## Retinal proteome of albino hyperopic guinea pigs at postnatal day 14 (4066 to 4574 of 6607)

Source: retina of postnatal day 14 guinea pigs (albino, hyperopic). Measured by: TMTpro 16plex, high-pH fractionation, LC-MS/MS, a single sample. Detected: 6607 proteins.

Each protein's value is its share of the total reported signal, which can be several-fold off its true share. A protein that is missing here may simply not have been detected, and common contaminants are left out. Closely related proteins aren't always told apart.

| symbol | name | share (ppm) |
| --- | --- | --- |
| TTC9 | TPR_REGION domain-containing protein | 34 |
| Cltrn | Collectrin domain-containing protein | 34 |
| AACS | Uncharacterized protein | 34 |
| MRPS10 | Ribosomal_S10 domain-containing protein | 34 |
| TMUB1 | Ubiquitin-like domain-containing protein | 34 |
| HINT3 | HIT domain-containing protein | 34 |
| ATXN1 | AXH domain-containing protein | 34 |
| GTF2H1 | Uncharacterized protein | 34 |
| ATP9A | Phospholipid-transporting ATPase | 34 |
| GABPB1 | Uncharacterized protein | 33 |
| CIAO3 | Fe_hyd_SSU domain-containing protein | 33 |
| RMC1 | Mic1 domain-containing protein | 33 |
| A0A286X8L3 | Dynein cytoplasmic 1 intermediate chain 1 | 33 |
| MERTK | MER proto-oncogene, tyrosine kinase | 33 |
| Actr3b | Actin-related protein 3 | 33 |
| RNF170 | RING-type domain-containing protein | 33 |
| SLC30A1 | Uncharacterized protein | 33 |
| PDZD11 | PDZ domain-containing protein | 33 |
| ERCC3 | Uncharacterized protein | 33 |
| LSM1 | U6 snRNA-associated Sm-like protein LSm1 | 33 |
| MCC | Uncharacterized protein | 33 |
| GRSF1 | G-rich RNA sequence binding factor 1 | 33 |
| KCNA2 | BTB domain-containing protein | 33 |
| CMTM4 | CKLF like MARVEL transmembrane domain containing 4 | 33 |
| SLC25A24 | Solute carrier family 25 member 24 | 33 |
| CALD1 | Uncharacterized protein | 33 |
| CST3 | Cystatin domain-containing protein | 33 |
| PYROXD2 | Amino_oxidase domain-containing protein | 33 |
| PELP1 | Uncharacterized protein | 33 |
| GEMIN5 | WD_REPEATS_REGION domain-containing protein | 33 |
| RETREG2 | Uncharacterized protein | 33 |
| L2HGDH | DAO domain-containing protein | 33 |
| PRXL2B | Uncharacterized protein | 33 |
| FXYD6 | FXYD domain-containing ion transport regulator | 33 |
| PDCL | Phosducin domain-containing protein | 33 |
| SDC4 | Syndecan | 33 |
| TEX264 | Uncharacterized protein | 33 |
| ZBTB38 | Uncharacterized protein | 33 |
| VPS26C | Uncharacterized protein | 33 |
| NCOR2 | Uncharacterized protein | 33 |
| SLC39A10 | Uncharacterized protein | 33 |
| SYNGR1 | MARVEL domain-containing protein | 33 |
| REEP6 | Receptor expression-enhancing protein | 33 |
| EFNB1 | Ephrin RBD domain-containing protein | 33 |
| FGA | Fibrinogen alpha chain | 32 |
| SLC8A2 | Uncharacterized protein | 32 |
| CNN2 | Calponin | 32 |
| A0A286XZC3 | Ig-like domain-containing protein | 32 |
| PPIF | Peptidyl-prolyl cis-trans isomerase | 32 |
| NPC1 | SSD domain-containing protein | 32 |
| RPS6KA2 | Non-specific serine/threonine protein kinase | 32 |
| FDXR | NADPH:adrenodoxin oxidoreductase, mitochondrial | 32 |
| GNG11 | Guanine nucleotide-binding protein subunit gamma | 32 |
| HABP4 | HABP4_PAI-RBP1 domain-containing protein | 32 |
| RNF121 | RING-type domain-containing protein | 32 |
| SH3BGRL2 | SH3 domain-binding glutamic acid-rich-like protein | 32 |
| TMEM120A | Uncharacterized protein | 32 |
| WDR89 | Uncharacterized protein | 32 |
| COMMD4 | COMM domain-containing protein | 32 |
| PHKG2 | Protein kinase domain-containing protein | 32 |
| MARK1 | Non-specific serine/threonine protein kinase | 32 |
| GPR108 | Uncharacterized protein | 32 |
| SELENON | EF-hand domain-containing protein | 32 |
| CLCN7 | Chloride channel protein | 32 |
| BAIAP2 | Uncharacterized protein | 32 |
| TMF1 | TMF_TATA_bd domain-containing protein | 32 |
| SEC11C | Signal peptidase complex catalytic subunit SEC11 | 32 |
| ANKS1A | Ankyrin repeat and sterile alpha motif domain containing 1A | 32 |
| SNAP47 | t-SNARE coiled-coil homology domain-containing protein | 32 |
| Ptgds | Lipocln_cytosolic_FA-bd_dom domain-containing protein | 32 |
| GGCX | HTTM domain-containing protein | 32 |
| PPP2CB | Serine/threonine-protein phosphatase | 32 |
| MYADM | Uncharacterized protein | 32 |
| PSMG1 | Proteasome assembly chaperone 1 | 32 |
| MEAK7 | TLDc domain-containing protein | 32 |
| DGKZ | Diacylglycerol kinase | 32 |
| CHMP6 | Uncharacterized protein | 32 |
| PPP1R13B | Uncharacterized protein | 32 |
| SPATS2 | Uncharacterized protein | 32 |
| RUFY2 | Uncharacterized protein | 32 |
| UBE2E2 | UBIQUITIN_CONJUGAT_2 domain-containing protein | 32 |
| LOC101788489 | IRG-type G domain-containing protein | 32 |
| DUSP23 | TYR_PHOSPHATASE_2 domain-containing protein | 32 |
| ACOT8 | Uncharacterized protein | 32 |
| PARD6B | Par-6 family cell polarity regulator beta | 32 |
| CTTNBP2NL | CortBP2 domain-containing protein | 31 |
| Lmtk3 | Protein kinase domain-containing protein | 31 |
| MTR | Methionine synthase | 31 |
| CAMK4 | Calcium/calmodulin dependent protein kinase IV | 31 |
| SDE2 | Sde2_N_Ubi domain-containing protein | 31 |
| PKIA | cAMP-dependent protein kinase inhibitor | 31 |
| PTAR1 | Uncharacterized protein | 31 |
| ATPAF1 | Uncharacterized protein | 31 |
| EBAG9 | Receptor-binding cancer antigen expressed on SiSo cells | 31 |
| LACTBL1 | Beta-lactamase domain-containing protein | 31 |
| GRIA4 | Glutamate ionotropic receptor AMPA type subunit 4 | 31 |
| CNGA3 | Cyclic nucleotide gated channel alpha 3 | 31 |
| C5orf15 | Chromosome 5 open reading frame 15 | 31 |
| RBM45 | Uncharacterized protein | 31 |
| EXOSC2 | Uncharacterized protein | 31 |
| MTSS1 | Uncharacterized protein | 31 |
| DOCK1 | Uncharacterized protein | 31 |
| EIF4E2 | Uncharacterized protein | 31 |
| MRPL38 | Uncharacterized protein | 31 |
| TAF7 | TAFII55_N domain-containing protein | 31 |
| TMEM106B | Uncharacterized protein | 31 |
| UQCC2 | Uncharacterized protein | 31 |
| SNX3 | Sorting nexin 3 | 31 |
| C1orf43 | Uncharacterized protein | 31 |
| QKI | QKI, KH domain containing RNA binding | 31 |
| LMF1 | Lipase maturation factor | 31 |
| H0W9R8 | CYRIA/CYRIB Rac1 binding domain-containing protein | 31 |
| BUD23 | Uncharacterized protein | 31 |
| ARID4B | ARID domain-containing protein | 31 |
| MACROD1 | Macro domain-containing protein | 31 |
| UBAP2 | UBA domain-containing protein | 31 |
| KCNJ14 | Inwardly-rectifying potassium channel Kir2.4 | 31 |
| SYF2 | Uncharacterized protein | 31 |
| MLLT6 | Uncharacterized protein | 31 |
| CNTN4 | Contactin 4 | 31 |
| Timm13 | zf-Tim10_DDP domain-containing protein | 31 |
| TOP3B | DNA topoisomerase | 31 |
| BCR | Uncharacterized protein | 31 |
| Mphosph6 | Uncharacterized protein | 31 |
| DHX38 | Uncharacterized protein | 31 |
| RGS8 | RGS domain-containing protein | 31 |
| PARN | R3H domain-containing protein | 31 |
| MED24 | Uncharacterized protein | 31 |
| SMYD3 | Histone-lysine N-methyltransferase | 31 |
| ZDHHC5 | Palmitoyltransferase | 31 |
| MAVS | CARD_2 domain-containing protein | 31 |
| DOHH | Deoxyhypusine hydroxylase | 31 |
| NOP9 | Uncharacterized protein | 30 |
| MYT1 | Uncharacterized protein | 30 |
| GPN1 | GPN-loop GTPase | 30 |
| MRPS30 | Uncharacterized protein | 30 |
| AKAP10 | A-kinase anchoring protein 10 | 30 |
| MRPL45 | Tim44 domain-containing protein | 30 |
| TIMM21 | Uncharacterized protein | 30 |
| MACROD2 | MACRO domain containing 2 | 30 |
| UBAC2 | UBA domain-containing protein | 30 |
| Rnf126 | RING-type domain-containing protein | 30 |
| MRPL19 | Uncharacterized protein | 30 |
| PAIP2 | PAM2 domain-containing protein | 30 |
| HSPA14 | Uncharacterized protein | 30 |
| NUP35 | Nucleoporin NUP53 | 30 |
| MRPL58 | RF_PROK_I domain-containing protein | 30 |
| SLC16A8 | Uncharacterized protein | 30 |
| CCNK | Uncharacterized protein | 30 |
| LEMD3 | MSC domain-containing protein | 30 |
| HPCAL1 | Uncharacterized protein | 30 |
| DERL1 | Derlin | 30 |
| TMEM126A | Uncharacterized protein | 30 |
| DDHD1 | DDHD domain-containing protein | 30 |
| COMMD10 | COMM domain-containing protein | 30 |
| SMARCAD1 | Uncharacterized protein | 30 |
| Cfap298 | Uncharacterized protein | 30 |
| MRPL16 | Ribosomal_L16 domain-containing protein | 30 |
| PNO1 | KH domain-containing protein | 30 |
| VLDLR | Uncharacterized protein | 30 |
| ARHGAP44 | Uncharacterized protein | 30 |
| GLRX5 | Glutaredoxin domain-containing protein | 30 |
| PAFAH2 | Platelet-activating factor acetylhydrolase | 30 |
| NCALD | Uncharacterized protein | 30 |
| SERPINB1 | SERPIN domain-containing protein | 30 |
| HERC2 | Uncharacterized protein | 30 |
| Znf629 | Uncharacterized protein | 30 |
| NUP58 | Nucleoporin 58 | 30 |
| TRPM1 | Uncharacterized protein | 30 |
| RASGRF1 | Uncharacterized protein | 30 |
| RICTOR | RPTOR independent companion of MTOR complex 2 | 30 |
| COPRS | Uncharacterized protein | 29 |
| NCSTN | Ncstrn_small domain-containing protein | 29 |
| SLU7 | Slu7 domain-containing protein | 29 |
| WDR59 | Uncharacterized protein | 29 |
| ESYT2 | Extended synaptotagmin 2 | 29 |
| IFT27 | Uncharacterized protein | 29 |
| MRPL3 | Uncharacterized protein | 29 |
| MAFG | BZIP domain-containing protein | 29 |
| LAMB2 | Uncharacterized protein | 29 |
| ARHGAP21 | Rho GTPase activating protein 21 | 29 |
| APOH | Uncharacterized protein | 29 |
| Cryba4 | BetaA4-crystallin | 29 |
| ZFPL1 | RING-type domain-containing protein | 29 |
| ASS1 | Uncharacterized protein | 29 |
| BECN1 | Uncharacterized protein | 29 |
| NGLY1 | PAW domain-containing protein | 29 |
| Tmem30a | Cell cycle control protein | 29 |
| FSTL1 | Uncharacterized protein | 29 |
| FBXO3 | Uncharacterized protein | 29 |
| UTP23 | Uncharacterized protein | 29 |
| DAAM1 | Uncharacterized protein | 29 |
| KMT5A | Histone-lysine N-methyltransferase | 29 |
| ARFGEF3 | SEC7 domain-containing protein | 29 |
| RAB11FIP5 | Uncharacterized protein | 29 |
| UIMC1 | RAP80_UIM domain-containing protein | 29 |
| KIF13A | Kinesin motor domain-containing protein | 29 |
| Rbbp5 | WD_REPEATS_REGION domain-containing protein | 29 |
| AIF1L | EF-hand domain-containing protein | 29 |
| FOXO3 | Fork-head domain-containing protein | 29 |
| BAG3 | Uncharacterized protein | 29 |
| PIK3CA | Uncharacterized protein | 29 |
| SLC6A17 | Transporter | 29 |
| CCDC90B | Uncharacterized protein | 29 |
| METTL9 | Uncharacterized protein | 29 |
| MOCS2 | Molybdopterin synthase sulfur carrier subunit | 29 |
| DCP1A | mRNA_decap_C domain-containing protein | 29 |
| PDGFRB | Platelet-derived growth factor receptor beta | 29 |
| SMARCC1 | Uncharacterized protein | 29 |
| COA3 | Coiled-coil_56 domain-containing protein | 28 |
| Pex5 | TPR_REGION domain-containing protein | 28 |
| PLEKHB1 | PH domain-containing protein | 28 |
| CDC123 | Cell division cycle protein 123 homolog | 28 |
| SLC44A1 | Solute carrier family 44 member 1 | 28 |
| SSBP1 | Uncharacterized protein | 28 |
| INTS1 | DUF3677 domain-containing protein | 28 |
| SLC9A3R2 | Na(+)/H(+) exchange regulatory cofactor NHE-RF | 28 |
| UFSP2 | Uncharacterized protein | 28 |
| PLCXD2 | PLCXc domain-containing protein | 28 |
| NME7 | Nucleoside diphosphate kinase 7 | 28 |
| PCSK1N | Uncharacterized protein | 28 |
| PIGN | Phosphatidylinositol glycan anchor biosynthesis class N | 28 |
| TTC39B | Uncharacterized protein | 28 |
| FSD1 | Uncharacterized protein | 28 |
| AGRN | Uncharacterized protein | 28 |
| EPHA4 | Uncharacterized protein | 28 |
| YIPF5 | Protein YIPF | 28 |
| DNAAF5 | Uncharacterized protein | 28 |
| EMG1 | Uncharacterized protein | 28 |
| PARVA | Uncharacterized protein | 28 |
| USF2 | BHLH domain-containing protein | 28 |
| GTF2A1 | Uncharacterized protein | 28 |
| CDH6 | Uncharacterized protein | 28 |
| PIGX | Phosphatidylinositol glycan anchor biosynthesis class X | 28 |
| LARP4B | HTH La-type RNA-binding domain-containing protein | 28 |
| KCNC1 | BTB domain-containing protein | 28 |
| NLGN2 | COesterase domain-containing protein | 28 |
| SHOC2 | SHOC2, leucine rich repeat scaffold protein | 28 |
| Fntb | Protein farnesyltransferase subunit beta | 28 |
| SETD2 | Histone-lysine N-methyltransferase | 28 |
| GPATCH11 | G-patch domain-containing protein | 28 |
| STRADA | Protein kinase domain-containing protein | 28 |
| MIPEP | Peptidase_M3 domain-containing protein | 28 |
| UTP15 | WD_REPEATS_REGION domain-containing protein | 28 |
| NCBP3 | Uncharacterized protein | 28 |
| PWWP3A | Uncharacterized protein | 28 |
| MRPL15 | Ribosomal_L18e/L15P domain-containing protein | 28 |
| DTD2 | Uncharacterized protein | 28 |
| Nacad | NAC-A/B domain-containing protein | 28 |
| MON1B | Uncharacterized protein | 28 |
| S100A4 | Protein S100 | 28 |
| BCS1L | Uncharacterized protein | 28 |
| CIC | HMG box domain-containing protein | 28 |
| MCM3AP | PCI domain-containing protein | 28 |
| BRPF1 | Uncharacterized protein | 28 |
| LYNX1 | UPAR/Ly6 domain-containing protein | 28 |
| ANKRD33 | ANK_REP_REGION domain-containing protein | 28 |
| MAP3K7 | Mitogen-activated protein kinase kinase kinase 7 | 28 |
| ODR4 | Uncharacterized protein | 28 |
| PPP6R2 | Uncharacterized protein | 28 |
| EXOC6B | Exocyst complex component | 28 |
| KHK | Uncharacterized protein | 28 |
| TRIM9 | Uncharacterized protein | 28 |
| TAF2 | Uncharacterized protein | 28 |
| NRF1 | Uncharacterized protein | 28 |
| DYNC1I1 | Dynein cytoplasmic 1 intermediate chain 1 | 28 |
| TP53I11 | Uncharacterized protein | 28 |
| H0VAV1 | Uncharacterized protein | 27 |
| SNAP29 | t-SNARE coiled-coil homology domain-containing protein | 27 |
| ADAM10 | Uncharacterized protein | 27 |
| KDM5C | Lysine demethylase 5C | 27 |
| PLXNB1 | Sema domain-containing protein | 27 |
| PSPH | Uncharacterized protein | 27 |
| FOXK1 | Forkhead box K1 | 27 |
| POGLUT1 | CAP10 domain-containing protein | 27 |
| VASP | WH1 domain-containing protein | 27 |
| Phf3 | TFIIS central domain-containing protein | 27 |
| ZFAND2B | Uncharacterized protein | 27 |
| Ogfrl1 | OGFr_N domain-containing protein | 27 |
| DPP7 | Uncharacterized protein | 27 |
| TSC2 | Rap-GAP domain-containing protein | 27 |
| SLC6A6 | Transporter | 27 |
| GNB1L | Uncharacterized protein | 27 |
| Alg1 | Uncharacterized protein | 27 |
| USP25 | Ubiquitin specific peptidase 25 | 27 |
| LOC100728825 | Cytochrome c oxidase assembly factor 6 homolog | 27 |
| Egln1 | Fe2OG dioxygenase domain-containing protein | 27 |
| EDIL3 | Uncharacterized protein | 27 |
| TENM3 | Uncharacterized protein | 27 |
| ATG13 | Autophagy-related protein 13 | 27 |
| RTF2 | Rtf2 domain-containing protein | 27 |
| Rmdn1 | Uncharacterized protein | 27 |
| HERC1 | HECT and RLD domain containing E3 ubiquitin protein ligase family member 1 | 27 |
| APBA1 | Uncharacterized protein | 27 |
| LOC100726016 | RRM domain-containing protein | 27 |
| Hectd4 | HECT domain E3 ubiquitin protein ligase 4 | 27 |
| METTL14 | Uncharacterized protein | 27 |
| IKBKB | Uncharacterized protein | 27 |
| SUPT4H1 | Transcription elongation factor SPT4 | 27 |
| NT5C | Uncharacterized protein | 27 |
| VPS13D | Vacuolar protein sorting 13 homolog D | 27 |
| CCDC97 | DUF2052 domain-containing protein | 27 |
| RETREG3 | Uncharacterized protein | 27 |
| B9D1 | Uncharacterized protein | 27 |
| ILVBL | Uncharacterized protein | 27 |
| CNTNAP5 | Contactin associated protein like 5 | 27 |
| ZMIZ1 | SP-RING-type domain-containing protein | 27 |
| CLDND1 | Uncharacterized protein | 27 |
| BICD1 | Uncharacterized protein | 27 |
| KCTD16 | Potassium channel tetramerization domain containing 16 | 27 |
| CAV2 | Caveolin | 27 |
| IPO11 | Importin N-terminal domain-containing protein | 27 |
| YEATS4 | Uncharacterized protein | 27 |
| SIL1 | Fes1 domain-containing protein | 27 |
| PIP4K2A | PIPK domain-containing protein | 27 |
| FUNDC2 | Uncharacterized protein | 27 |
| RNF7 | RING-type domain-containing protein | 27 |
| GPX7 | Glutathione peroxidase | 27 |
| Jtb | Uncharacterized protein | 27 |
| CHMP7 | LEM domain-containing protein | 27 |
| A0A286XIR8 | Uncharacterized protein | 27 |
| CYTH3 | Uncharacterized protein | 27 |
| Srcap | Snf2 related CREBBP activator protein | 27 |
| KDM6A | Lysine demethylase 6A | 27 |
| Pum3 | PUM-HD domain-containing protein | 27 |
| C12orf57 | Uncharacterized protein | 26 |
| HSD17B7 | Uncharacterized protein | 26 |
| PGM2L1 | Uncharacterized protein | 26 |
| STX8 | t-SNARE coiled-coil homology domain-containing protein | 26 |
| TBC1D13 | Rab-GAP TBC domain-containing protein | 26 |
| RWDD1 | RWD domain-containing protein | 26 |
| GALNS | Sulfatase domain-containing protein | 26 |
| OXA1L | Uncharacterized protein | 26 |
| PLPP2 | acidPPc domain-containing protein | 26 |
| SMAD1 | Mothers against decapentaplegic homolog | 26 |
| C2orf69 | Uncharacterized protein | 26 |
| DUSP28 | Uncharacterized protein | 26 |
| MARC2 | MOSC domain-containing protein | 26 |
| MED1 | Mediator of RNA polymerase II transcription subunit 1 | 26 |
| KSR1 | Uncharacterized protein | 26 |
| MRPS18B | Uncharacterized protein | 26 |
| Sdhd | Succinate dehydrogenase [ubiquinone] cytochrome b small subunit | 26 |
| Gcsh | Glycine cleavage system H protein | 26 |
| CC2D1B | C2 domain-containing protein | 26 |
| Rpl22l1 | Uncharacterized protein | 26 |
| PBXIP1 | Uncharacterized protein | 26 |
| TBC1D15 | Rab-GAP TBC domain-containing protein | 26 |
| LAMP5 | Uncharacterized protein | 26 |
| CPNE5 | Copine 5 | 26 |
| PIGU | Uncharacterized protein | 26 |
| SPCS3 | Uncharacterized protein | 26 |
| LUZP1 | Uncharacterized protein | 26 |
| Amdhd2 | N-acetylglucosamine-6-phosphate deacetylase | 26 |
| GJD2 | Gap junction protein | 26 |
| MRPL37 | Uncharacterized protein | 26 |
| ZER1 | Uncharacterized protein | 26 |
| Tars2 | AA_TRNA_LIGASE_II domain-containing protein | 26 |
| WDTC1 | Uncharacterized protein | 26 |
| ENGASE | BRCT domain-containing protein | 26 |
| PACS2 | Uncharacterized protein | 26 |
| ZNF644 | Uncharacterized protein | 26 |
| IFT81 | Intraflagellar transport 81 | 26 |
| ANKRD10 | ANK_REP_REGION domain-containing protein | 26 |
| Chkb | Uncharacterized protein | 26 |
| MSTO1 | Uncharacterized protein | 26 |
| MBLAC2 | Lactamase_B domain-containing protein | 26 |
| SDF4 | Uncharacterized protein | 25 |
| FYN | Tyrosine-protein kinase | 25 |
| FN3K | Uncharacterized protein | 25 |
| H0UZD3 | Chimaerin | 25 |
| NTMT1 | Uncharacterized protein | 25 |
| Kiaa1671 | Tankyrase_bdg_C domain-containing protein | 25 |
| MED16 | Mediator of RNA polymerase II transcription subunit 16 | 25 |
| MFRP | Uncharacterized protein | 25 |
| PLPPR4 | acidPPc domain-containing protein | 25 |
| EGFR | Receptor protein-tyrosine kinase | 25 |
| MCMBP | Uncharacterized protein | 25 |
| CARS2 | tRNA-synt_1e domain-containing protein | 25 |
| SNIP1 | FHA domain-containing protein | 25 |
| TBL3 | WD_REPEATS_REGION domain-containing protein | 25 |
| PAK1 | Non-specific serine/threonine protein kinase | 25 |
| CLUL1 | Clusterin | 25 |
| DHX57 | Uncharacterized protein | 25 |
| NPM3 | Nucleoplasmin domain-containing protein | 25 |
| GNL1 | CP-type G domain-containing protein | 25 |
| CNTROB | Uncharacterized protein | 25 |
| PREX2 | Uncharacterized protein | 25 |
| PWP1 | WD_REPEATS_REGION domain-containing protein | 25 |
| PPM1L | PPM-type phosphatase domain-containing protein | 25 |
| POLD1 | DNA polymerase | 25 |
| SLC12A7 | Uncharacterized protein | 25 |
| RBSN | Uncharacterized protein | 25 |
| NDUFAF3 | Uncharacterized protein | 25 |
| ARHGEF9 | Uncharacterized protein | 25 |
| SPG7 | AAA domain-containing protein | 25 |
| Taf1 | Transcription initiation factor TFIID subunit | 25 |
| EXOSC3 | KH_dom_type_1 domain-containing protein | 25 |
| POU2F1 | POU domain protein | 25 |
| TBC1D7 | Rab-GAP TBC domain-containing protein | 25 |
| TLE3 | Uncharacterized protein | 25 |
| KCMF1 | Potassium channel modulatory factor 1 | 25 |
| A0A286Y5N0 | Cytochrome b5 heme-binding domain-containing protein | 25 |
| AGFG2 | Arf-GAP domain-containing protein | 25 |
| CIAO2B | FeS_assembly_P domain-containing protein | 24 |
| FHOD3 | Uncharacterized protein | 24 |
| FKBP7 | Peptidylprolyl isomerase | 24 |
| ADI1 | 1,2-dihydroxy-3-keto-5-methylthiopentene dioxygenase | 24 |
| PALLD | Uncharacterized protein | 24 |
| TBPL1 | Uncharacterized protein | 24 |
| TRMT5 | tRNA (guanine(37)-N1)-methyltransferase | 24 |
| USF1 | BHLH domain-containing protein | 24 |
| PPP3CC | Serine/threonine-protein phosphatase | 24 |
| INTS13 | Integrator complex subunit 13 | 24 |
| GLRX | Glutaredoxin domain-containing protein | 24 |
| CABP5 | Uncharacterized protein | 24 |
| ATG16L1 | WD_REPEATS_REGION domain-containing protein | 24 |
| DHX35 | Uncharacterized protein | 24 |
| TRIM24 | Tripartite motif containing 24 | 24 |
| HDAC11 | Hist_deacetyl domain-containing protein | 24 |
| OSCP1 | Uncharacterized protein | 24 |
| LOC100716840 | AA_TRNA_LIGASE_II domain-containing protein | 24 |
| CNOT7 | Uncharacterized protein | 24 |
| UNK | Uncharacterized protein | 24 |
| MPHOSPH8 | Uncharacterized protein | 24 |
| RORA | Uncharacterized protein | 24 |
| IKBKG | CCHC NOA-type domain-containing protein | 24 |
| FADD | FAS-associated death domain protein | 24 |
| PATZ1 | Uncharacterized protein | 24 |
| COG2 | Uncharacterized protein | 24 |
| RIC3 | RIC3 domain-containing protein | 24 |
| ODF2 | Uncharacterized protein | 24 |
| ATG5 | Autophagy protein 5 | 24 |
| RGS7 | Uncharacterized protein | 24 |
| RHOF | Uncharacterized protein | 24 |
| FCF1 | PINc domain-containing protein | 24 |
| PRPF40B | Uncharacterized protein | 24 |
| ATG2B | Uncharacterized protein | 24 |
| GLCE | C5-epim_C domain-containing protein | 24 |
| Xrn1 | 5'-3' exoribonuclease 1 | 24 |
| MGLL | Hydrolase_4 domain-containing protein | 24 |
| BNIP3 | Uncharacterized protein | 24 |
| GMEB1 | SAND domain-containing protein | 24 |
| PRKAB2 | AMPKBI domain-containing protein | 24 |
| C7orf43 | Trafficking protein particle complex subunit 14 | 24 |
| COL4A3BP | Collagen type IV alpha 3 binding protein | 24 |
| BET1 | t-SNARE coiled-coil homology domain-containing protein | 24 |
| ARID2 | AT-rich interaction domain 2 | 24 |
| PARG | Uncharacterized protein | 24 |
| NDEL1 | NUDE_C domain-containing protein | 24 |
| CASD1 | Cas1_AcylT domain-containing protein | 24 |
| CYP7B1 | Uncharacterized protein | 24 |
| PATL1 | PAT1 domain-containing protein | 24 |
| LRRC1 | Uncharacterized protein | 24 |
| ATG10 | Autophagy_act_C domain-containing protein | 24 |
| NADH4 | NADH-ubiquinone oxidoreductase chain 4 | 24 |
| MT3 | Metallothionein | 24 |
| ARHGEF10L | DH domain-containing protein | 24 |
| MRPL28 | Uncharacterized protein | 24 |
| CWF19L1 | Uncharacterized protein | 24 |
| ANKRD54 | ANK_REP_REGION domain-containing protein | 24 |
| TMEM230 | Uncharacterized protein | 24 |
| ACSL4 | Acyl-CoA synthetase long chain family member 4 | 23 |
| LOC100717002 | Cytochrome P450 | 23 |
| SPEN | Uncharacterized protein | 23 |
| KDM8 | JmjC domain-containing protein | 23 |
| NFKB1 | Uncharacterized protein | 23 |
| STK32C | Protein kinase domain-containing protein | 23 |
| RAB22A | Uncharacterized protein | 23 |
| SLC22A8 | MFS domain-containing protein | 23 |
| COMMD8 | COMM domain-containing protein | 23 |
| PHYHIP | Fibronectin type-III domain-containing protein | 23 |
| QTRT1 | Queuine tRNA-ribosyltransferase catalytic subunit 1 | 23 |
| LINGO3 | Ig-like domain-containing protein | 23 |
| NDUFAF2 | NADH:ubiquinone oxidoreductase complex assembly factor 2 | 23 |
| ADAM22 | Uncharacterized protein | 23 |
| ATF2 | Cyclic AMP-dependent transcription factor ATF-2 | 23 |
| VAMP7 | Uncharacterized protein | 23 |
| Vti1b | t-SNARE coiled-coil homology domain-containing protein | 23 |
| MTIF3 | Uncharacterized protein | 23 |
| Coro7 | Coronin | 23 |
| TMEM192 | Uncharacterized protein | 23 |
| ADAP1 | Uncharacterized protein | 23 |
| QSOX2 | Sulfhydryl oxidase | 23 |
| KHDC4 | Uncharacterized protein | 23 |
| Txnrd2 | Uncharacterized protein | 23 |
| PWWP2A | PWWP domain containing 2A | 23 |
| ALDH3A1 | Aldehyde dehydrogenase | 23 |
| SELENOM | Sep15_SelM domain-containing protein | 23 |
| ZNF385D | Uncharacterized protein | 23 |
| RXRA | Uncharacterized protein | 23 |
| FAM210A | DUF1279 domain-containing protein | 23 |
| UBAP1 | Uncharacterized protein | 23 |
| PAPOLG | Uncharacterized protein | 23 |
| SIPA1L2 | Uncharacterized protein | 23 |
| COQ7 | 5-demethoxyubiquinone hydroxylase, mitochondrial | 23 |
| MAN2C1 | Alpha-mann_mid domain-containing protein | 23 |
| PKC-B | Protein kinase C beta protein | 23 |
| GAMT | Guanidinoacetate N-methyltransferase | 23 |
| CYHR1 | TRAF-type domain-containing protein | 23 |
| RIMKLA | ATP-grasp domain-containing protein | 23 |
| DOCK3 | Uncharacterized protein | 22 |
| LOC100714792 | Transporter | 22 |
| FAM76A | Uncharacterized protein | 22 |
| BCAR1 | SH3 domain-containing protein | 22 |
| H0VYV4 | Tumor protein p53 binding protein 1 | 22 |
| ALG13 | Glyco_tran_28_C domain-containing protein | 22 |
| EDC3 | Uncharacterized protein | 22 |
| SERINC1 | Uncharacterized protein | 22 |
| GFOD1 | GFO_IDH_MocA domain-containing protein | 22 |